Homo sapiens UBE2W (Ubiquitin-conjugating enzyme E2 W)

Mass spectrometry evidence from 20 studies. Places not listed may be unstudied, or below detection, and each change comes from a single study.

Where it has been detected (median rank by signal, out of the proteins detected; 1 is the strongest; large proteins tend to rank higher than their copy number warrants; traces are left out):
LPS141 cells — no. 2300 of 6600 (1 study)
MCF7 cells — no. 4100 of 6400 (1 study)
HMC3 cells — no. 5000 of 8200 (1 study)
A2780 cells — no. 4900 of 7300 (1 study)
PC-3 cells — no. 5700 of 9000 (1 study)
HEK293T cells — no. 5800 of 9100 (2 studies, 5700 to 5900)

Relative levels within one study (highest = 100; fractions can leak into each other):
HCC1569 cells 100, SK-BR-3 cells 74, BT-549 cells 54, HCC1187 cells 51, down to LCC2 cells 33
HCC1599 cells 100, HCC2157 cells 90, BT-549 cells 68, SUM185PE cells 67, down to MDA-MB-468 cells 36
Kasumi-10 cells 100, SUP-B15 cells 97, TALL-104 cells 92, COG-LL-355h cells 72, down to A3 cells 19

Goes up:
patient-derived GNS166 glioma stem cells cultured as adherent neural stem cell cultures | 5 µM FRB44 vs untreated | 1.7-fold (n=4)
patient-derived GNS166 glioma stem cells cultured as adherent neural stem cell cultures | 5 µM FRB56 vs untreated | 2-fold (n=4)
human HT-1080 fibrosarcoma cells | elesclomol with CuCl2 vs vehicle (DMSO) | 1.4-fold (n=3)
human PC3 prostate cancer cells vs human RWPE-1 benign prostate epithelial cells | PC3 prostate cancer cells vs benign RWPE-1 cells, both in MEM | quantified only in PC3 (n=3)
human U251 glioblastoma cells under continuous temozolomide treatment | temozolomide for 6 days vs untreated | 4.7-fold (n=5)
human U251 glioblastoma cells under continuous temozolomide treatment | temozolomide for 13 days vs untreated | 4.9-fold (n=5)

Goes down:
human A549 cells | influenza A virus infection (18 h) vs mock | 2.1-fold (n=3)
human HAP1 wild-type cells | IFNγ vs untreated | 2.4-fold (n=3)
human HCC827 lung adenocarcinoma cells | gefitinib-resistant HCC827/GR vs parental HCC827 | 1.9-fold (n=3)
human HMC3 microglial cells | narciclasine (24 h) vs DMSO | 3.5-fold (n=3)
human HMC3 microglial cells | Torin2 (24 h) vs DMSO | 2-fold (n=3)
human PaTu-8902 pancreatic cancer cells | 500 nM brequinar (7 days) vs DMSO | 1.7-fold (n=3)
human ReNcell neural stem cells differentiated into neurons | day 3 vs day 0 of neuronal induction, 2D culture | 1.7-fold (n=2)
human ReNcell neural stem cells differentiated into neurons | day 8 vs day 0 of neuronal induction, 2D culture | 1.7-fold (n=2)
human ReNcell neural stem cells differentiated into neurons | day 18 vs day 0 of neuronal induction, 2D culture | 1.9-fold (n=2)
human ReNcell neural stem cells differentiated into neurons | day 3 vs day 0 of neuronal induction, 3D culture | 1.7-fold (n=2); this study has 2 more such comparisons
PMA-differentiated human THP-1 macrophages | MVA infection (12 h) vs mock-infected (12 h) | 1.6-fold (n=2)
PMA-differentiated human THP-1 macrophages | MVA infection with cytosine arabinoside (12 h) vs mock-infected (12 h) | 1.9-fold (n=2)

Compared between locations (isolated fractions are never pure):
Homo sapiens | HepG2 cells vs PH5CH hepatocytes | quantified only in PH5CH (n=3)